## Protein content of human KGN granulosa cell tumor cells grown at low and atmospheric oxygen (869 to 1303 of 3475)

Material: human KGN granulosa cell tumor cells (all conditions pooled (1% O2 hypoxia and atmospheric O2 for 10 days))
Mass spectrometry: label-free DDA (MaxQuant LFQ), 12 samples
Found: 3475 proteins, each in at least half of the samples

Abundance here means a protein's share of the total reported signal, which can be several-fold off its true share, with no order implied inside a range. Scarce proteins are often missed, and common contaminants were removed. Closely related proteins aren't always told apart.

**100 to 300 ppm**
symbol,name
ABCF1,ATP-binding cassette sub-family F member 1
ACAT2,"Acetyl-CoA acetyltransferase, cytosolic"
ACO2,"Aconitate hydratase, mitochondrial"
ACOT7,Cytosolic acyl coenzyme A thioester hydrolase
ACP1,Low molecular weight phosphotyrosine protein phosphatase
ADD1,Alpha-adducin
ADI1,Acireductone dioxygenase
ADSS2,Adenylosuccinate synthetase isozyme 2
AGK,"Acylglycerol kinase, mitochondrial"
AGPS,"Alkyldihydroxyacetonephosphate synthase, peroxisomal"
AIP,AH receptor-interacting protein
AK2,"Adenylate kinase 2, mitochondrial"
AK3,"GTP:AMP phosphotransferase AK3, mitochondrial"
AK4,"Adenylate kinase 4, mitochondrial"
AKR7A2,Aflatoxin B1 aldehyde reductase member 2
ALDH18A1,Delta-1-pyrroline-5-carboxylate synthase
ALDH1B1,"Aldehyde dehydrogenase X, mitochondrial"
ALDH7A1,Alpha-aminoadipic semialdehyde dehydrogenase
ALDH9A1,4-trimethylaminobutyraldehyde dehydrogenase
ANPEP,Aminopeptidase N
ANXA7,Annexin A7
AP1M1,AP-1 complex subunit mu-1
AP2A1,AP-2 complex subunit alpha-1
AP2M1,AP-2 complex subunit mu
AP3B1,AP-3 complex subunit beta-1
AP3D1,AP-3 complex subunit delta-1
AP3S1,AP-3 complex subunit sigma-1
ARGLU1,Arginine and glutamate-rich protein 1
ARHGEF2,Rho guanine nucleotide exchange factor 2
ARL1,ADP-ribosylation factor-like protein 1
ASPH,Aspartyl/asparaginyl beta-hydroxylase
ATP5F1C,"ATP synthase F(1) complex subunit gamma, mitochondrial"
ATP5MF,"ATP synthase F(0) complex subunit f, mitochondrial"
ATP5MG,"ATP synthase F(0) complex subunit g, mitochondrial"
ATP5PF,"ATP synthase peripheral stalk subunit F6, mitochondrial"
ATP6V1B2,"V-type proton ATPase subunit B, brain isoform"
ATP6V1H,V-type proton ATPase subunit H
ATRIP,ATR-interacting protein
BAG2,BAG family molecular chaperone regulator 2
BCCIP,BRCA2 and CDKN1A-interacting protein
BCLAF1,Bcl-2-associated transcription factor 1
BIN1,Myc box-dependent-interacting protein 1
BLVRA,Biliverdin reductase A
BLVRB,Flavin reductase (NADPH)
BUB3,Mitotic checkpoint protein BUB3
CAMSAP2,Calmodulin-regulated spectrin-associated protein 2
CAPG,Macrophage-capping protein
CARM1,Histone-arginine methyltransferase CARM1
CASP8,Caspase-8
CAST,Calpastatin
CAVIN2,Caveolae-associated protein 2
CBX5,Chromobox protein homolog 5
CD2AP,CD2-associated protein
CD9,CD9 antigen
CDV3,Protein CDV3 homolog
CERS2,Ceramide synthase 2
CHCHD3,MICOS complex subunit MIC19
CHMP4B,Charged multivesicular body protein 4b
CIRBP,Cold-inducible RNA-binding protein
CISD2,CDGSH iron-sulfur domain-containing protein 2
CNBP,CCHC-type zinc finger nucleic acid binding protein
CNDP2,Cytosolic non-specific dipeptidase
CNP,"2',3'-cyclic-nucleotide 3'-phosphodiesterase"
CNPY2,Canopy FGF signaling regulator 2
COL12A1,Collagen alpha-1(XII) chain
COL1A2,Collagen alpha-2(I) chain
COLGALT1,Procollagen galactosyltransferase 1
COMMD1,COMM domain-containing protein 1
COPS4,COP9 signalosome complex subunit 4
COX6C,Cytochrome c oxidase subunit 6C
CRK,Adapter molecule crk
CRTAP,Cartilage-associated protein
CSDE1,Cold shock domain-containing protein E1
CSNK2B,Casein kinase II subunit beta
CTPS1,CTP synthase 1
CYB5A,Cytochrome b5
CYCS,Cytochrome c
CYFIP1,Cytoplasmic FMR1-interacting protein 1
CZIB,CXXC motif containing zinc binding protein
DAB2,Disabled homolog 2
DAZAP1,DAZ-associated protein 1
DCTN3,Dynactin subunit 3
DDAH1,"N(G),N(G)-dimethylarginine dimethylaminohydrolase 1"
DDB1,DNA damage-binding protein 1
DDX1,ATP-dependent RNA helicase DDX1
DDX6,Probable ATP-dependent RNA helicase DDX6
DECR1,"2,4-dienoyl-CoA reductase [(3E)-enoyl-CoA-producing], mitochondrial"
DEK,Protein DEK
DIP2B,Disco-interacting protein 2 homolog B
DKC1,H/ACA ribonucleoprotein complex subunit DKC1
DLAT,"Dihydrolipoyllysine-residue acetyltransferase component of pyruvate dehydrogenase complex, mitochondrial"
DLD,"Dihydrolipoyl dehydrogenase, mitochondrial"
DNAJA2,DnaJ homolog subfamily A member 2
DNAJB11,DnaJ homolog subfamily B member 11
DNAJC3,DnaJ homolog subfamily C member 3
DNAJC8,DnaJ homolog subfamily C member 8
DNAJC9,DnaJ homolog subfamily C member 9
DNM1L,Dynamin-1-like protein
DNM2,Dynamin-2
DPP3,Dipeptidyl peptidase 3
DR1,Protein Dr1
DTYMK,Thymidylate kinase
DYNC1I2,Cytoplasmic dynein 1 intermediate chain 2
DYNC1LI2,Cytoplasmic dynein 1 light intermediate chain 2
ECH1,"Delta(3,5)-Delta(2,4)-dienoyl-CoA isomerase, mitochondrial"
ECPAS,Proteasome adapter and scaffold protein ECM29
EDC4,Enhancer of mRNA-decapping protein 4
EDF1,Endothelial differentiation-related factor 1
EDIL3,EGF-like repeat and discoidin I-like domain-containing protein 3
EEA1,Early endosome antigen 1
EEF1E1,Eukaryotic translation elongation factor 1 epsilon-1
EFHD2,EF-hand domain-containing protein D2
EFTUD2,116 kDa U5 small nuclear ribonucleoprotein component
EGFR,Epidermal growth factor receptor
EIF2A,Eukaryotic translation initiation factor 2A
EIF3D,Eukaryotic translation initiation factor 3 subunit D
EIF3E,Eukaryotic translation initiation factor 3 subunit E
EIF3K,Eukaryotic translation initiation factor 3 subunit K
EIF3L,Eukaryotic translation initiation factor 3 subunit L
EIF4A2,Eukaryotic initiation factor 4A-II
EIF4A3,Eukaryotic initiation factor 4A-III
EIF4B,Eukaryotic translation initiation factor 4B
EIF4E,Eukaryotic translation initiation factor 4E
EIF4G2,Eukaryotic translation initiation factor 4 gamma 2
EIF5B,Eukaryotic translation initiation factor 5B
ELOB,Elongin-B
EML4,Echinoderm microtubule-associated protein-like 4
EPHX1,Epoxide hydrolase 1
ERO1A,ERO1-like protein alpha
ERP44,Endoplasmic reticulum resident protein 44
ETFA,"Electron transfer flavoprotein subunit alpha, mitochondrial"
ETFB,Electron transfer flavoprotein subunit beta
EWSR1,RNA-binding protein EWS
FABP3,"Fatty acid-binding protein, heart"
FADD,FAS-associated death domain protein
FARSA,Phenylalanine--tRNA ligase alpha subunit
FARSB,Phenylalanine--tRNA ligase beta subunit
FBLIM1,Filamin-binding LIM protein 1
FDPS,Farnesyl pyrophosphate synthase
FKBP4,Peptidyl-prolyl cis-trans isomerase FKBP4
FLII,Protein flightless-1 homolog
FLOT2,Flotillin-2
FXR1,RNA-binding protein FXR1
GALNT2,Polypeptide N-acetylgalactosaminyltransferase 2
GART,Trifunctional purine biosynthetic protein adenosine-3
GATD3,"Glutamine amidotransferase-like class 1 domain-containing protein 3, mitochondrial"
GBP1,Guanylate-binding protein 1
GDI1,Rab GDP dissociation inhibitor alpha
GFPT1,Glutamine--fructose-6-phosphate aminotransferase [isomerizing] 1
GGCT,Gamma-glutamylcyclotransferase
GGH,Gamma-glutamyl hydrolase
GLG1,Golgi apparatus protein 1
GLOD4,
GLTP,Glycolipid transfer protein
GMFB,Glia maturation factor beta
GMPS,GMP synthase [glutamine-hydrolyzing]
GNS,N-acetylglucosamine-6-sulfatase
GORASP2,Golgi reassembly-stacking protein 2
GOT1,"Aspartate aminotransferase, cytoplasmic"
GPD2,"Glycerol-3-phosphate dehydrogenase, mitochondrial"
GPX1,Glutathione peroxidase 1
GRPEL1,"GrpE protein homolog 1, mitochondrial"
GRSF1,G-rich sequence factor 1
GSPT1,Eukaryotic peptide chain release factor GTP-binding subunit ERF3A
GSR,"Glutathione reductase, mitochondrial"
GSS,Glutathione synthetase
H1-4,Histone H1.4
HADH,"Hydroxyacyl-coenzyme A dehydrogenase, mitochondrial"
HARS1,"Histidine--tRNA ligase, cytoplasmic"
HDAC2,Histone deacetylase 2
HINT2,Adenosine 5'-monophosphoramidase HINT2
HM13,Signal peptide peptidase
HMOX2,Heme oxygenase 2
HNRNPH2,Heterogeneous nuclear ribonucleoprotein H2
HNRNPUL1,Heterogeneous nuclear ribonucleoprotein U-like protein 1
HRAS,GTPase HRas
HSBP1,Heat shock factor-binding protein 1
HSD17B4,Peroxisomal multifunctional enzyme type 2
HSDL2,Hydroxysteroid dehydrogenase-like protein 2
HUWE1,E3 ubiquitin-protein ligase HUWE1
IDE,Insulin-degrading enzyme
IDH3A,"Isocitrate dehydrogenase [NAD] subunit alpha, mitochondrial"
IKBIP,Inhibitor of nuclear factor kappa-B kinase-interacting protein
ILKAP,Integrin-linked kinase-associated serine/threonine phosphatase 2C
IQGAP3,Ras GTPase-activating-like protein IQGAP3
ITGAV,Integrin alpha-V
KDELR2/KDELR1,ER lumen protein-retaining receptor 2
KPNA1,Importin subunit alpha-5
KPNA2,Importin subunit alpha-1
KPNA3,Importin subunit alpha-4
LACTB,"Serine beta-lactamase-like protein LACTB, mitochondrial"
LAMTOR1,Ragulator complex protein LAMTOR1
LAMTOR5,Ragulator complex protein LAMTOR5
LARS1,"Leucine--tRNA ligase, cytoplasmic"
LMO7,LIM domain 7
LONP1,"Lon protease homolog, mitochondrial"
LRPAP1,Alpha-2-macroglobulin receptor-associated protein
LRRC47,Leucine-rich repeat-containing protein 47
LRRFIP1,Leucine-rich repeat flightless-interacting protein 1
LSM8,U6 snRNA-associated Sm-like protein LSm8
LUC7L2,Putative RNA-binding protein Luc7-like 2
LYPLA2,Acyl-protein thioesterase 2
MAGOH/MAGOHB,Protein mago nashi homolog
MAP1LC3B/MAP1LC3B2,Microtubule-associated protein 1 light chain 3 beta
MAP7D1,MAP7 domain-containing protein 1
MBOAT7,Membrane-bound acylglycerophosphatidylinositol O-acyltransferase MBOAT7
MCAM,Cell surface glycoprotein MUC18
MCM3,DNA replication licensing factor MCM3
MCM4,DNA replication licensing factor MCM4
MCM5,DNA replication licensing factor MCM5
MCTS1/MCTS2,Malignant T-cell-amplified sequence 1
MESD,LRP chaperone MESD
MEST,Mesoderm-specific transcript homolog protein
METAP1,Methionine aminopeptidase 1
METAP2,Methionine aminopeptidase 2
MLEC,Malectin
MOB1B/MOB1A,MOB kinase activator 1B
MOSPD2,Motile sperm domain-containing protein 2
MRPL13,Large ribosomal subunit protein uL13m
MRPS23,Small ribosomal subunit protein mS23
MTCH2,Mitochondrial carrier homolog 2
MTDH,Protein LYRIC
MTHFD2,"Bifunctional methylenetetrahydrofolate dehydrogenase/cyclohydrolase, mitochondrial"
MXRA7,Matrix-remodeling-associated protein 7
MYO18A,Unconventional myosin-XVIIIa
MYO5A,Unconventional myosin-Va
NAA10,N-alpha-acetyltransferase 10
NASP,Nuclear autoantigenic sperm protein
NCLN,BOS complex subunit NCLN
NDUFA10,"NADH dehydrogenase [ubiquinone] 1 alpha subcomplex subunit 10, mitochondrial"
NDUFA4,Cytochrome c oxidase subunit NDUFA4
NDUFA9,"NADH dehydrogenase [ubiquinone] 1 alpha subcomplex subunit 9, mitochondrial"
NDUFAF2,NADH dehydrogenase [ubiquinone] 1 alpha subcomplex assembly factor 2
NDUFS1,"NADH-ubiquinone oxidoreductase 75 kDa subunit, mitochondrial"
NEK7,Serine/threonine-protein kinase Nek7
NEXN,Nexilin
NIPSNAP3A,Protein NipSnap homolog 3A
NMT1,Glycylpeptide N-tetradecanoyltransferase 1
NOLC1,Nucleolar and coiled-body phosphoprotein 1
NSF,Vesicle-fusing ATPase
NSFL1C,NSFL1 cofactor p47
NT5E,5'-nucleotidase
NUCB1,Nucleobindin-1
NUDT5,ADP-sugar pyrophosphatase
NUP155,Nuclear pore complex protein Nup155
NUP43,Nucleoporin Nup43
NUP62,Nuclear pore glycoprotein p62
NUP98,Nuclear pore complex protein Nup98-Nup96
OGDH,2-oxoglutarate dehydrogenase complex component E1
OTUB1,Ubiquitin thioesterase OTUB1
OXSR1,Serine/threonine-protein kinase OSR1
P3H1,Prolyl 3-hydroxylase 1
PAFAH1B1,Platelet-activating factor acetylhydrolase IB subunit beta
PAK2,Serine/threonine-protein kinase PAK 2
PALM2AKAP2,PALM2-AKAP2 fusion protein
PAPSS1,Bifunctional 3'-phosphoadenosine 5'-phosphosulfate synthase 1
PAWR,PRKC apoptosis WT1 regulator protein
PCYT1A,Choline-phosphate cytidylyltransferase A
PDAP1,28 kDa heat- and acid-stable phosphoprotein
PDCD6,Programmed cell death protein 6
PDE1C,"Dual specificity calcium/calmodulin-dependent 3',5'-cyclic nucleotide phosphodiesterase 1C"
PFDN2,Prefoldin subunit 2
PFDN5,Prefoldin subunit 5
PFDN6,Prefoldin subunit 6
PFKL,"ATP-dependent 6-phosphofructokinase, liver type"
PGLS,6-phosphogluconolactonase
PGM2,Phosphopentomutase
PICALM,Phosphatidylinositol-binding clathrin assembly protein
PITRM1,"Presequence protease, mitochondrial"
PLAA,Phospholipase A-2-activating protein
PML,Protein PML
PNN,Pinin
PODXL,Podocalyxin
POFUT1,GDP-fucose protein O-fucosyltransferase 1
POLR2H,"DNA-directed RNA polymerases I, II, and III subunit RPABC3"
PON2,Serum paraoxonase/arylesterase 2
PPA2,"Inorganic pyrophosphatase 2, mitochondrial"
PPIC,Peptidyl-prolyl cis-trans isomerase C
PPID,Peptidyl-prolyl cis-trans isomerase D
PPM1G,Protein phosphatase 1G
PPP1CB,Serine/threonine-protein phosphatase PP1-beta catalytic subunit
PPP1R14B,Protein phosphatase 1 regulatory subunit 14B
PPP1R7,Protein phosphatase 1 regulatory subunit 7
PPP2R2A,Serine/threonine-protein phosphatase 2A 55 kDa regulatory subunit B alpha isoform
PPP3CA,Protein phosphatase 3 catalytic subunit alpha
PPT1,Palmitoyl-protein thioesterase 1
PRKACA,cAMP-dependent protein kinase catalytic subunit alpha
PRKCA,Protein kinase C alpha type
PRPF19,Pre-mRNA-processing factor 19
PRRC1,Protein PRRC1
PSIP1,PC4 and SFRS1-interacting protein
PSMB2,Proteasome subunit beta type-2
PSMB3,Proteasome subunit beta type-3
PSMB5,Proteasome subunit beta type-5
PSMC2,26S proteasome regulatory subunit 7
PSMC4,26S proteasome regulatory subunit 6B
PSMD10,26S proteasome non-ATPase regulatory subunit 10
PSMD14,26S proteasome non-ATPase regulatory subunit 14
PSMD3,26S proteasome non-ATPase regulatory subunit 3
PSMD4,26S proteasome non-ATPase regulatory subunit 4
PSMD8,26S proteasome non-ATPase regulatory subunit 8
PTGR1,Prostaglandin reductase 1
PTPA,Serine/threonine-protein phosphatase 2A activator
QARS1,Glutamine--tRNA ligase
QKI,KH domain-containing RNA-binding protein QKI
RAB18,Ras-related protein Rab-18
RAB1A,Ras-related protein Rab-1A
RAI14,Ankycorbin
RALA,Ras-related protein Ral-A
RALY,RNA-binding protein Raly
RANBP3,Ran-binding protein 3
RAP1GDS1,Rap1 GTPase-GDP dissociation stimulator 1
RBM25,RNA-binding protein 25
RBM3,RNA-binding protein 3
RBM39,RNA-binding protein 39
RBM8A,RNA-binding protein 8A
RBMS1,"RNA-binding motif, single-stranded-interacting protein 1"
RELA,Transcription factor p65
RER1,Protein RER1
RHEB,GTP-binding protein Rheb
RHOA,Transforming protein RhoA
RHOG,Rho-related GTP-binding protein RhoG
RMDN3,Regulator of microtubule dynamics protein 3
RPL35,Large ribosomal subunit protein uL29
RRAD,GTP-binding protein RAD
RRAS,Ras-related protein R-Ras
RTCB,RNA-splicing ligase RtcB homolog
RUVBL2,RuvB-like 2
SAE1,SUMO-activating enzyme subunit 1
SAFB,Scaffold attachment factor B1
SARNP,SAP domain-containing ribonucleoprotein
SCCPDH,Saccharopine dehydrogenase-like oxidoreductase
SEC11A,Signal peptidase complex catalytic subunit SEC11A
SEC24C,Protein transport protein Sec24C
SEC61A1/SEC61A2,Protein transport protein Sec61 subunit alpha isoform 1
SEC63,Translocation protein SEC63 homolog
SEPTIN10,Septin-10
SERPINB6,Serpin B6
SF3A1,Splicing factor 3A subunit 1
SF3B1,Splicing factor 3B subunit 1
SF3B3,Splicing factor 3B subunit 3
SF3B4,Splicing factor 3B subunit 4
SF3B5,Splicing factor 3B subunit 5
SFXN3,Sideroflexin-3
SH2D4A,SH2 domain-containing protein 4A
SH3GL1,Endophilin-A2
SH3GLB1,Endophilin-B1
SHMT2,"Serine hydroxymethyltransferase, mitochondrial"
SLC25A24,Mitochondrial adenyl nucleotide antiporter SLC25A24
SLC25A4,ADP/ATP translocase 1
SLIRP,"SRA stem-loop-interacting RNA-binding protein, mitochondrial"
SMAD3,Mothers against decapentaplegic homolog 3
SMAP,Small acidic protein
SMARCC2,SWI/SNF complex subunit SMARCC2
SMC1A,Structural maintenance of chromosomes protein 1A
SNRNP200,U5 small nuclear ribonucleoprotein 200 kDa helicase
SNRNP70,U1 small nuclear ribonucleoprotein 70 kDa
SNRPA,U1 small nuclear ribonucleoprotein A
SNRPB/SNRPN,Small nuclear ribonucleoprotein-associated proteins B and B'
SNRPD2,Small nuclear ribonucleoprotein Sm D2
SNRPG/SNRPGP15,Small nuclear ribonucleoprotein G
SNX3,Sorting nexin-3
SOAT1,Sterol O-acyltransferase 1
SOD2,"Superoxide dismutase [Mn], mitochondrial"
SP100,Nuclear autoantigen Sp-100
SPART,Spartin
SPCS1,Signal peptidase complex subunit 1
SPCS2,Signal peptidase complex subunit 2
SPCS3,Signal peptidase complex subunit 3
SQSTM1,Sequestosome-1
SRI,Sorcin
SRM,Spermidine synthase
SRP54,Signal recognition particle subunit SRP54
SRPRB,Signal recognition particle receptor subunit beta
SRRM2,Serine/arginine repetitive matrix protein 2
SRSF11,Serine/arginine-rich splicing factor 11
SSRP1,FACT complex subunit SSRP1
STAM,Signal transducing adapter molecule 1
STAT1,Signal transducer and activator of transcription 1-alpha/beta
STAU1,Double-stranded RNA-binding protein Staufen homolog 1
STX5,Syntaxin-5
SUMF2,Inactive C-alpha-formylglycine-generating enzyme 2
SUMO1,Small ubiquitin-related modifier 1
SUN1,SUN domain-containing protein 1
SUN2,SUN domain-containing protein 2
SYAP1,Synapse-associated protein 1
TBCB,Tubulin-folding cofactor B
TBL2,Transducin beta-like protein 2
TES,Testin
TFG,Protein TFG
TFRC,Transferrin receptor protein 1
TGFB1I1,Transforming growth factor beta-1-induced transcript 1 protein
TGM2,Protein-glutamine gamma-glutamyltransferase 2
THRAP3,Thyroid hormone receptor-associated protein 3
TIAL1,Nucleolysin TIAR
TM9SF3,Transmembrane 9 superfamily member 3
TMED4,Transmembrane emp24 domain-containing protein 4
TMED5,Transmembrane emp24 domain-containing protein 5
TMED7,Transmembrane emp24 domain-containing protein 7
TMX1,Thioredoxin-related transmembrane protein 1
TMX3,Protein disulfide-isomerase TMX3
TNS3,Tensin-3
TOR1AIP1,Torsin-1A-interacting protein 1
TPP1,Tripeptidyl-peptidase 1
TPR,Nucleoprotein TPR
TRA2B,Transformer-2 protein homolog beta
TRIM16,Tripartite motif-containing protein 16
TRIM25,E3 ubiquitin/ISG15 ligase TRIM25
TRMT112,Multifunctional methyltransferase subunit TRM112-like protein
TSPO,Translocator protein
TTLL12,Tubulin--tyrosine ligase-like protein 12
TXNDC12,Thioredoxin domain-containing protein 12
TXNDC17,Thioredoxin domain-containing protein 17
UBA6,Ubiquitin-like modifier-activating enzyme 6
UBAP2L,Ubiquitin-associated protein 2-like
UBE2K,Ubiquitin-conjugating enzyme E2 K
UBE2M,NEDD8-conjugating enzyme Ubc12
UGGT1,UDP-glucose:glycoprotein glucosyltransferase 1
UQCRB,Cytochrome b-c1 complex subunit 7
UQCRC1,"Cytochrome b-c1 complex subunit 1, mitochondrial"
UQCRC2,"Cytochrome b-c1 complex subunit 2, mitochondrial"
UQCRFS1/UQCRFS1P1,"Cytochrome b-c1 complex subunit Rieske, mitochondrial"
USO1,General vesicular transport factor p115
USP14,Ubiquitin carboxyl-terminal hydrolase 14
USP24,Ubiquitin carboxyl-terminal hydrolase 24
USP47,Ubiquitin carboxyl-terminal hydrolase 47
USP9X,Ubiquitin carboxyl-terminal hydrolase 9X
VAPB,Vesicle-associated membrane protein-associated protein B/C
VASP,Vasodilator-stimulated phosphoprotein
VBP1,Prefoldin subunit 3
VPS26A,Vacuolar protein sorting-associated protein 26A
VPS4B,Vacuolar protein sorting-associated protein 4B
WDR11,WD repeat-containing protein 11
XRN2,5'-3' exoribonuclease 2
ZMPSTE24,CAAX prenyl protease 1 homolog